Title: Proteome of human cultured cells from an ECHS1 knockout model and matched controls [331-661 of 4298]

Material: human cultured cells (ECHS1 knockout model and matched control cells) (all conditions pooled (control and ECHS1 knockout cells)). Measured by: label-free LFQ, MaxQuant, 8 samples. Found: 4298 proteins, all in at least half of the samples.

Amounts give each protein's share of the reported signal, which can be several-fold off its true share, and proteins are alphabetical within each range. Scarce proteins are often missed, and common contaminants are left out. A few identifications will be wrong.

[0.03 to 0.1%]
- ABHD10 [Q9NUJ1]
- ACAD9 [Q9H845]
- ACADM [P11310]
- AFG3L2 [Q9Y4W6]
- AHSA1 [O95433]
- AK3 [Q9UIJ7]
- ALDH18A1 [P54886]
- ALDH1B1 [P30837]
- ALYREF [Q86V81]
- ANXA1 [P04083]
- ANXA5 [P08758]
- ANXA6 [P08133]
- ARF3/ARF1 [P61204]
- CBX3 [Q13185]
- CCN1 [O00622]
- CCT3 [P49368]
- CCT4 [P50991]
- CCT5 [P48643]
- CD47 [Q08722]
- CD59 [P13987]
- CDC42 [P60953]
- CERS2 [Q96G23]
- CKB [P12277]
- CKMT1A [P12532]
- CLIC4 [Q9Y696]
- CORO1C [Q9ULV4]
- CORO7/PAM16 [P57737]
- COX7A2 [P14406]
- COX7A2L [O14548]
- CPOX [P36551]
- CSRP1 [P21291]
- CTNNA1 [P35221]
- CTSD [P07339]
- DDX21 [Q9NR30]
- DECR1 [Q16698]
- DHX9 [Q08211]
- DYNC1I2 [Q13409]
- DYNC1LI1 [Q9Y6G9]
- DYNLRB1/DYNLRB2 [Q9NP97]
- DYNLT1 [P63172]
- ECHS1 [P30084]
- EEF1B2 [P24534]
- EEF1D [P29692]
- ELOVL5 [Q9NYP7]
- EMC1 [Q8N766]
- EMD [P50402]
- ERO1A [Q96HE7]
- EZR [P15311]
- FABP5 [Q01469]
- FAHD1 [Q6P587]
- FEN1 [P39748]
- FLNC [Q14315]
- FUBP1 [Q96AE4]
- GARS1 [P41250]
- GATD3 [P0DPI2]
- GCSH [P23434]
- GFM1 [Q96RP9]
- GNAS [P63092]
- GPD2 [P43304]
- GPI [P06744]
- GRPEL1 [Q9HAV7]
- GSTP1 [P09211]
- H1-2 [P16403]
- HEXB [P07686]
- HINT2 [Q9BX68]
- HLA-B [P01889]
- HMGB2 [P26583]
- HMGN2 [P05204]
- HNRNPA0 [Q13151]
- HPDL [Q96IR7]
- HSD17B10 [Q99714]
- HSD17B12 [Q53GQ0]
- HSD17B4 [P51659]
- IDH2 [P48735]
- IDH3B [O43837]
- IGF2BP2 [Q9Y6M1]
- ILF3 [Q12906]
- KHDRBS1 [Q07666]
- KHSRP [Q92945]
- LAP3 [P28838]
- LMNA [P02545]
- LMNB2 [Q03252]
- LY6K [Q17RY6]
- MAGOHB/MAGOH [Q96A72]
- ME2 [P23368]
- MGST1 [P10620]
- MGST3 [O14880]
- MIX23 [Q4VC31]
- MLEC [Q14165]
- MRPL54 [Q6P161]
- MT-ATP6 [P00846]
- MTDH [Q86UE4]
- MTHFD1 [P11586]
- MTOR [P42345]
- MYL6 [P60660]
- MYO1C [O00159]
- MYOF [Q9NZM1]
- NCEH1 [Q6PIU2]
- NDUFA11 [Q86Y39]
- NDUFA13 [Q9P0J0]
- NDUFA3 [O95167]
- NDUFAF2 [Q8N183]
- NDUFB10 [O96000]
- NDUFB5 [O43674]
- NDUFS2 [O75306]
- NDUFS8 [O00217]
- NDUFV2 [P19404]
- NONO [Q15233]
- NPC2 [P61916]
- NT5E [P21589]
- NUP93 [Q8N1F7]
- OAT [P04181]
- OCIAD1 [Q9NX40]
- OCIAD2 [Q56VL3]
- OPA1 [O60313]
- OSTC [Q9NRP0]
- OXCT1 [P55809]
- PA2G4 [Q9UQ80]
- PABPC1 [P11940]
- PARK7 [Q99497]
- PARP1 [P09874]
- PEBP1 [P30086]
- PGAM5 [Q96HS1]
- PGD [P52209]
- PLAU [P00749]
- PPA2 [Q9H2U2]
- PRDX5 [P30044]
- PRKCSH [P14314]
- PRKDC [P78527]
- PRPF19 [Q9UMS4]
- PSIP1 [O75475]
- PTGES2 [Q9H7Z7]
- PTPN1 [P18031]
- PTRH2 [Q9Y3E5]
- PYCR1 [P32322]
- PYCR2 [Q96C36]
- RAB13 [P51153]
- RAB14 [P61106]
- RAB1A [P62820]
- RALA [P11233]
- RALB [P11234]
- RBBP4 [Q09028]
- RBM8A [Q9Y5S9]
- RCC2 [Q9P258]
- RDH11 [Q8TC12]
- REEP5 [Q00765]
- RHOA [P61586]
- ROMO1 [P60602]
- RPL15 [P61313]
- RPL17 [P18621]
- RPL19 [P84098]
- RPL21 [P46778]
- RPL26 [P61254]
- RPL28 [P46779]
- RPL32 [P62910]
- RPL34 [P49207]
- RPL35 [P42766]
- RPL35A [P18077]
- RPL36AL/RPL36A [Q969Q0]
- RPL37A [P61513]
- RPLP2 [P05387]
- RPS11 [P62280]
- RPS12 [P25398]
- RPS13 [P62277]
- RPS14 [P62263]
- RPS15A [P62244]
- RPS16 [P62249]
- RPS17 [P08708]
- RPS18 [P62269]
- RPS2 [P15880]
- RPS20 [P60866]
- RPS25 [P62851]
- RPS27 [P42677]
- RPS3 [P23396]
- RPS6 [P62753]
- RPS8 [P62241]
- RPS9 [P46781]
- SAFB [Q15424]
- SAFB2 [Q14151]
- SAMM50 [Q9Y512]
- SCO1 [O75880]
- SCP2 [P22307]
- SEC22B [O75396]
- SERBP1 [Q8NC51]
- SERPINH1 [P50454]
- SLC16A1 [P53985]
- SLC25A1 [P53007]
- SLC25A12 [O75746]
- SLC25A13 [Q9UJS0]
- SLC25A22 [Q9H936]
- SLC2A1 [P11166]
- SLC38A2 [Q96QD8]
- SNAP23 [O00161]
- SNRPD1 [P62314]
- SNRPD3 [P62318]
- SNRPE [P62304]
- SNU13 [P55769]
- SOD2 [P04179]
- SRPRB [Q9Y5M8]
- SRSF3 [P84103]
- SSR1 [P43307]
- STT3A [P46977]
- SUMO2 [P61956]
- SURF4 [O15260]
- TACO1 [Q9BSH4]
- TBRG4 [Q969Z0]
- TCP1 [P17987]
- TECR [Q9NZ01]
- TIMM44 [O43615]
- TIMM50 [Q3ZCQ8]
- TMCO1 [Q9UM00]
- TMED2 [Q15363]
- TMED7/TICAM2 [Q9Y3B3]
- TMEM109 [Q9BVC6]
- TMEM14C [Q9P0S9]
- TMEM33 [P57088]
- TNPO1 [Q92973]
- TOMM20 [Q15388]
- TOMM22 [Q9NS69]
- TPM3 [P06753]
- TRMT10C [Q7L0Y3]
- TSFM [P43897]
- TUBA1C [Q9BQE3]
- TUBB6 [Q9BUF5]
- TXNDC5 [Q8NBS9]
- U2AF2 [P26368]
- VAMP3 [Q15836]
- VAPB [O95292]
- VMP1 [Q96GC9]
- XRCC6 [P12956]

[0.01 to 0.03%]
- ACTR3 [P61158]
- APOOL [Q6UXV4]
- ARF6 [P62330]
- ARHGDIA [P52565]
- ATAD1 [Q8NBU5]
- ATP5IF1 [Q9UII2]
- BTF3 [P20290]
- CACYBP [Q9HB71]
- CADM1 [Q9BY67]
- CALU [O43852]
- CASP7 [P55210]
- CAVIN1 [Q6NZI2]
- CCDC47 [Q96A33]
- CCT2 [P78371]
- CD81 [P60033]
- CEP250 [Q9BV73]
- CHCHD2/CHCHD2P9 [Q9Y6H1]
- CHMP4A [Q9BY43]
- CISD1 [Q9NZ45]
- CISD2 [Q8N5K1]
- CLTC [Q00610]
- CNP [P09543]
- COA1 [Q9GZY4]
- COA6 [Q5JTJ3]
- CTSL [P07711]
- DARS1 [P14868]
- DEK [P35659]
- DHCR7 [Q9UBM7]
- DHRS7 [Q9Y394]
- DNAJC11 [Q9NVH1]
- DYNLL1 [P63167]
- EGFR [P00533]
- EHD1 [Q9H4M9]
- ELAVL1 [Q15717]
- EPB41L2 [O43491]
- FAM3C [Q92520]
- FASN [P49327]
- GDI2 [P50395]
- GLS [O94925]
- GRSF1 [Q12849]
- H1-10 [Q92522]
- HDGF [P51858]
- HMGA2 [P52926]
- HNRNPF [P52597]
- INTS7 [Q9NVH2]
- KPNB1 [Q14974]
- LAMP1 [P11279]
- MICOS13 [Q5XKP0]
- MIF [P14174]
- MMGT1 [Q8N4V1]
- MRPL2 [Q5T653]
- MRPL40 [Q9NQ50]
- MRPL41 [Q8IXM3]
- MT-ND1 [P03886]
- MTHFD2 [P13995]
- NACA [Q13765]
- NAP1L1 [P55209]
- NDUFB9 [Q9Y6M9]
- NDUFS6 [O75380]
- NDUFS7 [O75251]
- NIPSNAP2 [O75323]
- NPC1 [O15118]
- NSDHL [Q15738]
- PCK2 [Q16822]
- PCMT1 [P22061]
- PITRM1 [Q5JRX3]
- PLCH1 [Q4KWH8]
- PTGES3 [Q15185]
- PTPN11 [Q06124]
- RAP2B [P61225]
- RECQL [P46063]
- RPS21 [P63220]
- RPS23 [P62266]
- RUVBL1 [Q9Y265]
- SEPTIN7 [Q16181]
- SLC7A5 [Q01650]
- SNRPA [P09012]
- SNRPD2 [P62316]
- SPTAN1 [Q13813]
- SQOR [Q9Y6N5]
- SRP14 [P37108]
- SRPRA [P08240]
- STT3B [Q8TCJ2]
- SUCLA2 [Q9P2R7]
- SYNE1 [Q8NF91]
- TARDBP [Q13148]
- TARS1 [P26639]
- TLN1 [Q9Y490]
- TM9SF2 [Q99805]
- TM9SF3 [Q9HD45]
- TMEM205 [Q6UW68]
- TOP2A [P11388]
- TPD52L2 [O43399]
- TPT1 [P13693]
- TRA2B [P62995]
- TXN2 [Q99757]
- UBE2D3/UBE2D2 [P61077]
- UQCRH [P07919]
- VAT1 [Q99536]
- VPS16 [Q9H269]
- YWHAQ [P27348]